**STK38 Non-specific serine/threonine protein kinase, Chlorocebus sabaeus**

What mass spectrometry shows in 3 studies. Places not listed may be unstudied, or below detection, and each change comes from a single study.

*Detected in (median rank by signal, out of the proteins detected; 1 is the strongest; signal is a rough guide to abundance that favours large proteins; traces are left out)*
Vero E6 cells; rank 2300 of 5100 (2 studies, 1500 to 3100)
Vero E6 cells (Chlorocebus sabaeus with Severe acute respiratory syndrome coronavirus 2); rank 2700 of 5200 (2 studies, 2500 to 2900)
COS-7 cells; rank 3500 of 7900 (1 study)